Title: Protein abundance in untreated human A375 melanoma cells [1-468 of 4218]

A375 is a human malignant melanoma cell line derived from skin. Here the cells were grown under standard conditions and left untreated for 48 h, serving as the control for a drug-response experiment. Whole-cell lysates were analysed by label-free proteomics.

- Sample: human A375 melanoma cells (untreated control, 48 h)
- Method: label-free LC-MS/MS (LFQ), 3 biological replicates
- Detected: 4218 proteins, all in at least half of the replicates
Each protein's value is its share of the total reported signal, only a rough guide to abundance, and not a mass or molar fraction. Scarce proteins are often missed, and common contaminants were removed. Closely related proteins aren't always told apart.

- VIM Vimentin  3.8%
- ACTG1 Actin, cytoplasmic 2  2.4%
- GAPDH Glyceraldehyde-3-phosphate dehydrogenase  2.4%
- ENO1 Alpha-enolase  2.1%
- H2AC14/H2AC12/H2AJ/… Histone H2A type 1-J  1.7%
- PKM Pyruvate kinase PKM  1.6%
- H2BC14 Histone H2B type 1-M  1.6%
- ANXA1 Annexin A1  1.3%
- HSP90AB1 Heat shock protein HSP 90-beta  1.2%
- TUBB4B Tubulin beta-4B chain  1.2%
- HSPA8 Heat shock cognate 71 kDa protein  1.1%
- LMNA Prelamin-A/C  1.1%
- TUBA1B Tubulin alpha-1B chain  0.84%
- NPM1 Nucleophosmin  0.79%
- EEF1A1/EEF1A1P5 Elongation factor 1-alpha 1  0.75%
- CFL1 Cofilin-1  0.73%
- HSPD1 60 kDa heat shock protein, mitochondrial  0.72%
- PPIA Peptidyl-prolyl cis-trans isomerase A  0.68%
- ALDOA Fructose-bisphosphate aldolase A  0.65%
- EEF2 Elongation factor 2  0.62%
- TPI1 Triosephosphate isomerase  0.62%
- ANXA2/ANXA2P2 Annexin A2  0.57%
- PGK1 Phosphoglycerate kinase 1  0.56%
- PRDX1 Peroxiredoxin-1  0.53%
- H2AX/H2AC1 Histone H2AX  0.53%
- H4C1 Histone H4  0.51%
- LDHB L-lactate dehydrogenase B chain  0.5%
- MDH2 Malate dehydrogenase, mitochondrial  0.49%
- GSTP1 Glutathione S-transferase P  0.46%
- HSP90AA1 Heat shock protein HSP 90-alpha  0.46%
- PLEC Plectin  0.44%
- PFN1 Profilin-1  0.41%
- YWHAZ 14-3-3 protein zeta/delta  0.41%
- LDHA L-lactate dehydrogenase A chain  0.41%
- HNRNPA2B1 Heterogeneous nuclear ribonucleoproteins A2/B1  0.4%
- AHNAK Neuroblast differentiation-associated protein AHNAK  0.4%
- HSPA5 Endoplasmic reticulum chaperone BiP  0.38%
- CCT2 T-complex protein 1 subunit beta  0.37%
- TUBB Tubulin beta chain  0.36%
- ACTN4 Alpha-actinin-4  0.35%
- TKT Transketolase  0.34%
- VCP Transitional endoplasmic reticulum ATPase  0.34%
- S100A6 Protein S100-A6  0.33%
- EIF4A1 Eukaryotic initiation factor 4A-I  0.32%
- HNRNPK Heterogeneous nuclear ribonucleoprotein K  0.32%
- NME2 Nucleoside diphosphate kinase B  0.31%
- HNRNPA1/HNRNPA1L2 Heterogeneous nuclear ribonucleoprotein A1  0.31%
- EIF5A/EIF5AL1 Eukaryotic translation initiation factor 5A-1  0.3%
- ANXA5 Annexin A5  0.3%
- MYH9 Myosin-9  0.3%
- YWHAE 14-3-3 protein epsilon  0.29%
- KPNB1 Importin subunit beta-1  0.29%
- RPSA Small ribosomal subunit protein uS2  0.28%
- TXN Thioredoxin  0.28%
- NCL Nucleolin  0.27%
- TPM3 Tropomyosin alpha-3 chain  0.26%
- HSPA9 Stress-70 protein, mitochondrial  0.26%
- HSP90B1 Endoplasmin  0.26%
- LGALS1 Galectin-1  0.25%
- H1-4 Histone H1.4  0.25%
- FLNA Filamin-A  0.25%
- PHGDH D-3-phosphoglycerate dehydrogenase  0.25%
- H3-3A/H3C1/H3-4/… Histone H3.3  0.25%
- CCT3 T-complex protein 1 subunit gamma  0.25%
- HNRNPU Heterogeneous nuclear ribonucleoprotein U  0.24%
- TLN1 Talin-1  0.24%
- PYGB Glycogen phosphorylase, brain form  0.23%
- IMPDH2 Inosine-5'-monophosphate dehydrogenase 2  0.23%
- EFTUD2 116 kDa U5 small nuclear ribonucleoprotein component  0.22%
- UBA1 Ubiquitin-like modifier-activating enzyme 1  0.22%
- ACTC1/ACTG2/ACTA1/… Actin, alpha cardiac muscle 1  0.22%
- ATP5F1B ATP synthase F(1) complex subunit beta, mitochondrial  0.22%
- CCT5 T-complex protein 1 subunit epsilon  0.22%
- FASN Fatty acid synthase  0.21%
- CSE1L Exportin-2  0.21%
- CCT4 T-complex protein 1 subunit delta  0.21%
- CCT8 T-complex protein 1 subunit theta  0.21%
- GPI Glucose-6-phosphate isomerase  0.21%
- TAGLN2 Transgelin-2  0.21%
- YWHAB 14-3-3 protein beta/alpha  0.2%
- RPLP2 Large ribosomal subunit protein P2  0.2%
- HSPE1 10 kDa heat shock protein, mitochondrial  0.2%
- STIP1 Stress-induced-phosphoprotein 1  0.2%
- PRDX2 Peroxiredoxin-2  0.19%
- HNRNPC Heterogeneous nuclear ribonucleoproteins C1/C2  0.19%
- HNRNPM Heterogeneous nuclear ribonucleoprotein M  0.19%
- ILF3 Interleukin enhancer-binding factor 3  0.19%
- TUBB8 Tubulin beta-8 chain  0.19%
- RPS13 Small ribosomal subunit protein uS15  0.19%
- PDIA3 Protein disulfide-isomerase A3  0.19%
- PDIA6 Protein disulfide-isomerase A6  0.18%
- P4HB Protein disulfide-isomerase  0.18%
- PRDX6 Peroxiredoxin-6  0.18%
- PARK7 Parkinson disease protein 7  0.18%
- RPS3A Small ribosomal subunit protein eS1  0.17%
- CALR Calreticulin  0.17%
- CLTC Clathrin heavy chain 1  0.17%
- RPL17 Large ribosomal subunit protein uL22  0.17%
- RPL4 Large ribosomal subunit protein uL4  0.17%
- HMGB1/HMGB1P1 High mobility group protein B1  0.16%
- GSN Gelsolin  0.16%
- MAGEA4 Melanoma-associated antigen 4  0.16%
- PTBP1 Polypyrimidine tract-binding protein 1  0.16%
- TCP1 T-complex protein 1 subunit alpha  0.16%
- LRRC59 Leucine-rich repeat-containing protein 59  0.16%
- XRCC6 X-ray repair cross-complementing protein 6  0.15%
- CCT6A T-complex protein 1 subunit zeta  0.15%
- RPS18 Small ribosomal subunit protein uS13  0.15%
- SYNCRIP Heterogeneous nuclear ribonucleoprotein Q  0.15%
- TRIM28 Transcription intermediary factor 1-beta  0.15%
- PSMD11 26S proteasome non-ATPase regulatory subunit 11  0.15%
- HINT1 Adenosine 5'-monophosphoramidase HINT1  0.15%
- YWHAQ 14-3-3 protein theta  0.15%
- RPLP0 Large ribosomal subunit protein uL10  0.15%
- CAP1 Adenylyl cyclase-associated protein 1  0.15%
- CACYBP Calcyclin-binding protein  0.15%
- ATP5F1A ATP synthase F(1) complex subunit alpha, mitochondrial  0.15%
- XRCC5 X-ray repair cross-complementing protein 5  0.14%
- TUFM Elongation factor Tu, mitochondrial  0.14%
- PA2G4 Proliferation-associated protein 2G4  0.14%
- SERPINH1 Serpin H1  0.14%
- PGAM1 Phosphoglycerate mutase 1  0.14%
- SHMT2 Serine hydroxymethyltransferase, mitochondrial  0.14%
- PHB1 Prohibitin 1  0.14%
- PCBP1 Poly(rC)-binding protein 1  0.14%
- RPS7 Small ribosomal subunit protein eS7  0.14%
- ATIC Bifunctional purine biosynthesis protein ATIC  0.14%
- HSPA1B/HSPA1A Heat shock 70 kDa protein 1B  0.14%
- HSPH1 Heat shock protein 105 kDa  0.13%
- RPS4X Small ribosomal subunit protein eS4, X isoform  0.13%
- PRKDC DNA-dependent protein kinase catalytic subunit  0.13%
- EPRS1 Bifunctional glutamate/proline--tRNA ligase  0.13%
- SH3BGRL3 SH3 domain-binding glutamic acid-rich-like protein 3  0.13%
- CCT7 T-complex protein 1 subunit eta  0.13%
- AARS1 Alanine--tRNA ligase, cytoplasmic  0.13%
- HSPA4 Heat shock 70 kDa protein 4  0.13%
- GANAB Neutral alpha-glucosidase AB  0.13%
- SFPQ Splicing factor, proline- and glutamine-rich  0.13%
- SOD1 Superoxide dismutase [Cu-Zn]  0.13%
- PPP2R1A Serine/threonine-protein phosphatase 2A 65 kDa regulatory subunit A alpha isoform  0.13%
- S100A11 Protein S100-A11  0.13%
- YWHAG 14-3-3 protein gamma  0.13%
- RPS28 Small ribosomal subunit protein eS28  0.13%
- SLC25A5 ADP/ATP translocase 2  0.12%
- NES Nestin  0.12%
- RPL10A Large ribosomal subunit protein uL1  0.12%
- RPL12 Large ribosomal subunit protein uL11  0.12%
- ACTN1 Alpha-actinin-1  0.12%
- LMNB1 Lamin-B1  0.12%
- PSAT1 Phosphoserine aminotransferase  0.12%
- HYOU1 Hypoxia up-regulated protein 1  0.12%
- MTAP S-methyl-5'-thioadenosine phosphorylase  0.12%
- RPLP1 Large ribosomal subunit protein P1  0.12%
- SPTAN1 Spectrin alpha chain, non-erythrocytic 1  0.12%
- PPIB Peptidyl-prolyl cis-trans isomerase B  0.12%
- HNRNPL Heterogeneous nuclear ribonucleoprotein L  0.12%
- RPS5 Small ribosomal subunit protein uS7  0.12%
- RUVBL1 RuvB-like 1  0.12%
- HNRNPR Heterogeneous nuclear ribonucleoprotein R  0.12%
- SET Protein SET  0.12%
- RPS12 Small ribosomal subunit protein eS12  0.12%
- GART Trifunctional purine biosynthetic protein adenosine-3  0.11%
- DDX5 Probable ATP-dependent RNA helicase DDX5  0.11%
- DHX9 ATP-dependent RNA helicase A  0.11%
- CLIC1 Chloride intracellular channel protein 1  0.11%
- HNRNPH1 Heterogeneous nuclear ribonucleoprotein H  0.11%
- ALDH1A3 Retinaldehyde dehydrogenase 3  0.11%
- GDI2 Rab GDP dissociation inhibitor beta  0.11%
- DYNC1H1 Cytoplasmic dynein 1 heavy chain 1  0.11%
- RPL3 Large ribosomal subunit protein uL3  0.11%
- C1QBP Complement component 1 Q subcomponent-binding protein, mitochondrial  0.11%
- CSPG4 Chondroitin sulfate proteoglycan 4  0.11%
- RPL23 Large ribosomal subunit protein uL14  0.1%
- MATR3 Matrin-3  0.1%
- RPL6 Large ribosomal subunit protein eL6  0.1%
- RPS3 Small ribosomal subunit protein uS3  0.1%
- NONO Non-POU domain-containing octamer-binding protein  0.1%
- SLC3A2 Amino acid transporter heavy chain SLC3A2  0.1%
- RPS19 Small ribosomal subunit protein eS19  0.1%
- MSN Moesin  0.099%
- PAICS Bifunctional phosphoribosylaminoimidazole carboxylase/phosphoribosylaminoimidazole succinocarboxamide synthetase  0.099%
- RPL10 Large ribosomal subunit protein uL16  0.098%
- DDX3X/DDX3Y ATP-dependent RNA helicase DDX3X  0.098%
- RPL8 Large ribosomal subunit protein uL2  0.097%
- RPS17 Small ribosomal subunit protein eS17  0.097%
- ATOX1 Copper transport protein ATOX1  0.097%
- RAN GTP-binding nuclear protein Ran  0.097%
- PRKCSH Glucosidase 2 subunit beta  0.096%
- HNRNPD Heterogeneous nuclear ribonucleoprotein D0  0.096%
- PARP1 Poly [ADP-ribose] polymerase 1  0.094%
- NAP1L1 Nucleosome assembly protein 1-like 1  0.092%
- LRPPRC Leucine-rich PPR motif-containing protein, mitochondrial  0.091%
- FLNB Filamin-B  0.09%
- RPL5 Large ribosomal subunit protein uL18  0.09%
- EEF1B2 Elongation factor 1-beta  0.09%
- RPL7A Large ribosomal subunit protein eL8  0.09%
- PABPC1/PABPC3 Polyadenylate-binding protein 1  0.09%
- RACK1 Small ribosomal subunit protein RACK1  0.09%
- EIF3A Eukaryotic translation initiation factor 3 subunit A  0.088%
- WARS1 Tryptophan--tRNA ligase, cytoplasmic  0.088%
- MTHFD1 C-1-tetrahydrofolate synthase, cytoplasmic  0.086%
- RPS27A Ubiquitin-ribosomal protein eS31 fusion protein  0.085%
- RPS2 Small ribosomal subunit protein uS5  0.085%
- RPS14 Small ribosomal subunit protein uS11  0.085%
- ANP32A Acidic leucine-rich nuclear phosphoprotein 32 family member A  0.084%
- MYH10 Myosin-10  0.083%
- ACLY ATP-citrate synthase  0.083%
- PCNA Proliferating cell nuclear antigen  0.083%
- ATP1A1 Sodium/potassium-transporting ATPase subunit alpha-1  0.083%
- MIF Macrophage migration inhibitory factor  0.082%
- BTF3 Transcription factor BTF3  0.081%
- EEF1G Elongation factor 1-gamma  0.081%
- SPTBN1 Spectrin beta chain, non-erythrocytic 1  0.081%
- TWF2 Twinfilin-2  0.081%
- HNRNPA3 Heterogeneous nuclear ribonucleoprotein A3  0.081%
- EZR Ezrin  0.081%
- MDH1 Malate dehydrogenase, cytoplasmic  0.08%
- DDX1 ATP-dependent RNA helicase DDX1  0.08%
- DDX21 Nucleolar RNA helicase 2  0.08%
- RPS6 Small ribosomal subunit protein eS6  0.079%
- PRDX5 Peroxiredoxin-5, mitochondrial  0.077%
- RPS10 Small ribosomal subunit protein eS10  0.077%
- SNRPD2 Small nuclear ribonucleoprotein Sm D2  0.077%
- EEF1D Elongation factor 1-delta  0.077%
- PEBP1 Phosphatidylethanolamine-binding protein 1  0.077%
- CBX3 Chromobox protein homolog 3  0.076%
- TPT1 Translationally-controlled tumor protein  0.076%
- APEX1 DNA repair nuclease/redox regulator APEX1  0.075%
- PHB2 Prohibitin-2  0.075%
- SRP14 Signal recognition particle 14 kDa protein  0.074%
- ASNS Asparagine synthetase [glutamine-hydrolyzing]  0.074%
- RPL7 Large ribosomal subunit protein uL30  0.073%
- SND1 Staphylococcal nuclease domain-containing protein 1  0.073%
- FH Fumarate hydratase, mitochondrial  0.073%
- HADHA Trifunctional enzyme subunit alpha, mitochondrial  0.073%
- GOT2 Aspartate aminotransferase, mitochondrial  0.073%
- IPO5 Importin-5  0.073%
- CANX Calnexin  0.073%
- ILF2 Interleukin enhancer-binding factor 2  0.073%
- GARS1 Glycine--tRNA ligase  0.072%
- PRDX3 Thioredoxin-dependent peroxide reductase, mitochondrial  0.072%
- PCBP2 Poly(rC)-binding protein 2  0.072%
- PDIA4 Protein disulfide-isomerase A4  0.071%
- TPM4 Tropomyosin alpha-4 chain  0.07%
- KHSRP Far upstream element-binding protein 2  0.07%
- H2BC21/H2BC11/H2BC3/… Histone H2B type 2-E  0.07%
- S100A1 Protein S100-A1  0.07%
- ETFA Electron transfer flavoprotein subunit alpha, mitochondrial  0.07%
- PTGES3 Prostaglandin E synthase 3  0.069%
- G3BP1 Ras GTPase-activating protein-binding protein 1  0.068%
- MACROH2A1 Core histone macro-H2A.1  0.068%
- DNM1L Dynamin-1-like protein  0.068%
- FSCN1 Fascin  0.067%
- ANP32B Acidic leucine-rich nuclear phosphoprotein 32 family member B  0.067%
- TUBB3 Tubulin beta-3 chain  0.067%
- YBX1 Y-box-binding protein 1  0.067%
- RPS8 Small ribosomal subunit protein eS8  0.066%
- RPL13 Large ribosomal subunit protein eL13  0.066%
- YARS1 Tyrosine--tRNA ligase, cytoplasmic  0.065%
- RARS1 Arginine--tRNA ligase, cytoplasmic  0.065%
- TMSB10 Thymosin beta-10  0.065%
- EIF2S1 Eukaryotic translation initiation factor 2 subunit 1  0.065%
- PLIN3 Perilipin-3  0.064%
- AK2 Adenylate kinase 2, mitochondrial  0.064%
- CLIC4 Chloride intracellular channel protein 4  0.064%
- STMN1 Stathmin  0.063%
- NUMA1 Nuclear mitotic apparatus protein 1  0.063%
- CAND1 Cullin-associated NEDD8-dissociated protein 1  0.063%
- RPS11 Small ribosomal subunit protein uS17  0.063%
- IMMT MICOS complex subunit MIC60  0.063%
- ARHGDIA Rho GDP-dissociation inhibitor 1  0.062%
- H2AZ2/H2AZ1 Histone H2A.V  0.062%
- CDC37 Hsp90 co-chaperone Cdc37  0.062%
- EIF6 Eukaryotic translation initiation factor 6  0.061%
- RPS25 Small ribosomal subunit protein eS25  0.061%
- RPS20 Small ribosomal subunit protein uS10  0.061%
- RPL9 Large ribosomal subunit protein uL6  0.06%
- RCC1 Regulator of chromosome condensation  0.06%
- ANP32E Acidic leucine-rich nuclear phosphoprotein 32 family member E  0.06%
- S100A13 Protein S100-A13  0.06%
- PSME3 Proteasome activator complex subunit 3  0.06%
- CKAP4 Cytoskeleton-associated protein 4  0.06%
- PFAS Phosphoribosylformylglycinamidine synthase  0.06%
- NUTF2 Nuclear transport factor 2  0.06%
- IQGAP1 Ras GTPase-activating-like protein IQGAP1  0.059%
- NASP Nuclear autoantigenic sperm protein  0.059%
- PSMA2 Proteasome subunit alpha type-2  0.059%
- G6PD Glucose-6-phosphate 1-dehydrogenase  0.059%
- XPO1 Exportin-1  0.059%
- DPYSL5 Dihydropyrimidinase-related protein 5  0.058%
- SNRNP200 U5 small nuclear ribonucleoprotein 200 kDa helicase  0.058%
- COTL1 Coactosin-like protein  0.058%
- OAT Ornithine aminotransferase, mitochondrial  0.058%
- MYL6 Myosin light polypeptide 6  0.057%
- KHDRBS1 KH domain-containing, RNA-binding, signal transduction-associated protein 1  0.057%
- RBMX RNA-binding motif protein, X chromosome  0.057%
- COPZ1 Coatomer subunit zeta-1  0.057%
- WDR1 WD repeat-containing protein 1  0.057%
- RUVBL2 RuvB-like 2  0.056%
- RPL11 Large ribosomal subunit protein uL5  0.056%
- NUDC Nuclear migration protein nudC  0.056%
- PGD 6-phosphogluconate dehydrogenase, decarboxylating  0.056%
- GCN1 Stalled ribosome sensor GCN1  0.055%
- RRBP1 Ribosome-binding protein 1  0.055%
- VDAC1 Non-selective voltage-gated ion channel VDAC1  0.055%
- SRSF3 Serine/arginine-rich splicing factor 3  0.055%
- FUBP1 Far upstream element-binding protein 1  0.054%
- PSMC3 26S proteasome regulatory subunit 6A  0.054%
- PSMC6 26S proteasome regulatory subunit 10B  0.054%
- MARS1 Methionine--tRNA ligase, cytoplasmic  0.054%
- COPG1 Coatomer subunit gamma-1  0.054%
- S100A10 Protein S100-A10  0.053%
- RNH1 Ribonuclease inhibitor  0.053%
- CAD Multifunctional protein CAD  0.053%
- HSP90AB2P Putative heat shock protein HSP 90-beta 2  0.052%
- TBCA Tubulin-specific chaperone A  0.052%
- HARS1 Histidine--tRNA ligase, cytoplasmic  0.052%
- EIF2S3/EIF2S3B Eukaryotic translation initiation factor 2 subunit 3  0.052%
- RPL23A Large ribosomal subunit protein uL23  0.052%
- RPS16 Small ribosomal subunit protein uS9  0.052%
- PSMA7 Proteasome subunit alpha type-7  0.052%
- HSPB1 Heat shock protein beta-1  0.051%
- GSPT1 Eukaryotic peptide chain release factor GTP-binding subunit ERF3A  0.051%
- SARS1 Serine--tRNA ligase, cytoplasmic  0.051%
- TOP1 DNA topoisomerase 1  0.051%
- RPL18 Large ribosomal subunit protein eL18  0.051%
- RPN1 Dolichyl-diphosphooligosaccharide--protein glycosyltransferase subunit 1  0.051%
- ATP2A2 Sarcoplasmic/endoplasmic reticulum calcium ATPase 2  0.05%
- RAB7A Ras-related protein Rab-7a  0.05%
- EIF3C/EIF3CL Eukaryotic translation initiation factor 3 subunit C  0.05%
- ARHGEF2 Rho guanine nucleotide exchange factor 2  0.05%
- FKBP4 Peptidyl-prolyl cis-trans isomerase FKBP4  0.05%
- TMPO Lamina-associated polypeptide 2, isoform alpha  0.05%
- QARS1 Glutamine--tRNA ligase  0.05%
- ANXA6 Annexin A6  0.05%
- BOLA2 BolA-like protein 2  0.05%
- PSMC4 26S proteasome regulatory subunit 6B  0.049%
- PRPF19 Pre-mRNA-processing factor 19  0.049%
- GMPS GMP synthase [glutamine-hydrolyzing]  0.049%
- AHCY Adenosylhomocysteinase  0.049%
- UBE2N/UBE2NL Ubiquitin-conjugating enzyme E2 N  0.049%
- IARS1 Isoleucine--tRNA ligase, cytoplasmic  0.049%
- KIF5B Kinesin-1 heavy chain  0.049%
- HNRNPF Heterogeneous nuclear ribonucleoprotein F  0.049%
- SERPINE2 Glia-derived nexin  0.049%
- NACA Nascent polypeptide-associated complex subunit alpha, muscle-specific form  0.049%
- TPR Nucleoprotein TPR  0.049%
- HDGF Hepatoma-derived growth factor  0.049%
- HNRNPDL Heterogeneous nuclear ribonucleoprotein D-like  0.049%
- SYNE1 Nesprin-1  0.049%
- SERBP1 SERPINE1 mRNA-binding protein 1  0.049%
- CTNNA1 Catenin alpha-1  0.049%
- ACADVL Very long-chain specific acyl-CoA dehydrogenase, mitochondrial  0.048%
- BANF1 Barrier-to-autointegration factor  0.048%
- DDX39B Spliceosome RNA helicase DDX39B  0.048%
- ETFB Electron transfer flavoprotein subunit beta  0.048%
- ECHS1 Enoyl-CoA hydratase, mitochondrial  0.048%
- PSMD2 26S proteasome non-ATPase regulatory subunit 2  0.048%
- PDCD6IP Programmed cell death 6-interacting protein  0.047%
- TARS1 Threonine--tRNA ligase 1, cytoplasmic  0.047%
- HSD17B10 3-hydroxyacyl-CoA dehydrogenase type-2  0.047%
- SF3B1 Splicing factor 3B subunit 1  0.047%
- PAGE5 P antigen family member 5  0.047%
- CAPZB F-actin-capping protein subunit beta  0.046%
- TXNRD1 Thioredoxin reductase 1, cytoplasmic  0.046%
- STRAP Serine-threonine kinase receptor-associated protein  0.046%
- DNAJA1 DnaJ homolog subfamily A member 1  0.046%
- ACSL3 Fatty acid CoA ligase Acsl3  0.046%
- RPL14 Large ribosomal subunit protein eL14  0.046%
- SMUG1 Single-strand selective monofunctional uracil DNA glycosylase  0.046%, found in 2 of 3
- NARS1 Asparagine--tRNA ligase, cytoplasmic  0.046%
- DDOST Dolichyl-diphosphooligosaccharide--protein glycosyltransferase 48 kDa subunit  0.046%
- GNB2 Guanine nucleotide-binding protein G(I)/G(S)/G(T) subunit beta-2  0.045%
- PSMD13 26S proteasome non-ATPase regulatory subunit 13  0.045%
- KTN1 Kinectin  0.045%
- CNPY2 Canopy FGF signaling regulator 2  0.045%
- MAP4 Microtubule-associated protein 4  0.045%
- RPS21 Small ribosomal subunit protein eS21  0.045%
- CS Citrate synthase, mitochondrial  0.045%
- CBR1 Carbonyl reductase [NADPH] 1  0.044%
- EIF3G Eukaryotic translation initiation factor 3 subunit G  0.044%
- RANBP1 Ran-specific GTPase-activating protein  0.044%
- MCM4 DNA replication licensing factor MCM4  0.044%
- DHX15 ATP-dependent RNA helicase DHX15  0.044%
- COPA Coatomer subunit alpha  0.044%
- PSMA5 Proteasome subunit alpha type-5  0.044%
- HUWE1 E3 ubiquitin-protein ligase HUWE1  0.043%
- PSMB1 Proteasome subunit beta type-1  0.043%
- HDLBP Vigilin  0.043%
- SSB Lupus La protein  0.043%
- PSMC5 26S proteasome regulatory subunit 8  0.043%
- EIF4H Eukaryotic translation initiation factor 4H  0.043%
- VCL Vinculin  0.043%
- CALU Calumenin  0.043%
- KARS1 Lysine--tRNA ligase  0.042%
- LTA4H Leukotriene A-4 hydrolase  0.042%
- HNRNPA0 Heterogeneous nuclear ribonucleoprotein A0  0.042%
- PSMD7 26S proteasome non-ATPase regulatory subunit 7  0.042%
- STOML2 Stomatin-like protein 2, mitochondrial  0.042%
- RBBP4 Histone-binding protein RBBP4  0.042%
- MCM7 DNA replication licensing factor MCM7  0.042%
- GLRX3 Glutaredoxin-3  0.042%
- RPL21 Large ribosomal subunit protein eL21  0.042%
- ACAT1 Acetyl-CoA acetyltransferase, mitochondrial  0.042%
- EIF4G1 Eukaryotic translation initiation factor 4 gamma 1  0.042%
- FEN1 Flap endonuclease 1  0.041%
- PPP1CA Serine/threonine-protein phosphatase PP1-alpha catalytic subunit  0.041%
- PFDN5 Prefoldin subunit 5  0.041%
- GOT1 Aspartate aminotransferase, cytoplasmic  0.041%
- GNB1 Guanine nucleotide-binding protein G(I)/G(S)/G(T) subunit beta-1  0.041%
- SF3B3 Splicing factor 3B subunit 3  0.041%
- ACOT7 Cytosolic acyl coenzyme A thioester hydrolase  0.041%
- BCCIP BRCA2 and CDKN1A-interacting protein  0.04%
- RAP1B/RAP1BL Ras-related protein Rap-1b  0.04%
- PSMC1 26S proteasome regulatory subunit 4  0.04%
- LONP1 Lon protease homolog, mitochondrial  0.04%
- FBL rRNA 2'-O-methyltransferase fibrillarin  0.04%
- PPA1 Inorganic pyrophosphatase  0.04%
- FUS RNA-binding protein FUS  0.04%
- LAP3 Cytosol aminopeptidase  0.04%
- RNPEP Aminopeptidase B  0.04%
- ESYT1 Extended synaptotagmin-1  0.04%
- NIBAN2 Protein Niban 2  0.039%
- ATP6V1A V-type proton ATPase catalytic subunit A  0.039%
- NPEPPS Puromycin-sensitive aminopeptidase  0.039%
- TGM2 Protein-glutamine gamma-glutamyltransferase 2  0.039%
- GSTO1 Glutathione S-transferase omega-1  0.039%
- ITPA Inosine triphosphate pyrophosphatase  0.039%
- NME1 Nucleoside diphosphate kinase A  0.039%
- CAPZA1 F-actin-capping protein subunit alpha-1  0.039%
- UBA2 SUMO-activating enzyme subunit 2  0.039%
- SNRPD3 Small nuclear ribonucleoprotein Sm D3  0.039%
- SRSF7 Serine/arginine-rich splicing factor 7  0.038%
- RPL26 Large ribosomal subunit protein uL24  0.038%
- NQO1 NAD(P)H dehydrogenase [quinone] 1  0.038%
- PUF60 Poly(U)-binding-splicing factor PUF60  0.038%
- PSMA1 Proteasome subunit alpha type-1  0.038%
- RPS9 Small ribosomal subunit protein uS4  0.038%
- H1-5 Histone H1.5  0.038%
- LETM1 Mitochondrial proton/calcium exchanger protein  0.038%
- USP5 Ubiquitin carboxyl-terminal hydrolase 5  0.038%
- PRPF8 Pre-mRNA-processing-splicing factor 8  0.038%
- COPB1 Coatomer subunit beta  0.037%
- RPL13A Large ribosomal subunit protein uL13  0.037%
- RPL28 Large ribosomal subunit protein eL28  0.037%
- PSAP Prosaposin  0.037%
- RAB1A Ras-related protein Rab-1A  0.037%
- PRDX4 Peroxiredoxin-4  0.037%
- SRP72 Signal recognition particle subunit SRP72  0.037%
- SRSF1 Serine/arginine-rich splicing factor 1  0.037%
- LARS1 Leucine--tRNA ligase, cytoplasmic  0.037%
- PSMD1 26S proteasome non-ATPase regulatory subunit 1  0.037%
- H2AC6/H2AC25/H2AC4 Histone H2A type 1-C  0.037%
- DIAPH1 Protein diaphanous homolog 1  0.037%
- DPYSL2 Dihydropyrimidinase-related protein 2  0.037%
- COMT Catechol O-methyltransferase  0.037%
- RPS15A Small ribosomal subunit protein uS8  0.037%
- ALDH18A1 Delta-1-pyrroline-5-carboxylate synthase  0.037%
- ARF1/ARF3 ADP-ribosylation factor 1  0.036%
- SF3B2 Splicing factor 3B subunit 2  0.036%
- CMPK1 UMP-CMP kinase  0.036%
- DDX17 Probable ATP-dependent RNA helicase DDX17  0.036%
- HNRNPAB Heterogeneous nuclear ribonucleoprotein A/B  0.036%
- PPM1G Protein phosphatase 1G  0.036%
- RPL31 Large ribosomal subunit protein eL31  0.036%
- TOMM70 Mitochondrial import receptor subunit TOM70  0.036%
- EHD1 EH domain-containing protein 1  0.036%
- DCTN2 Dynactin subunit 2  0.036%

Vimentin tops the list, in keeping with the mesenchymal-like character of melanoma cells. Otherwise glycolytic enzymes, chaperones, histones and cytoskeletal proteins dominate.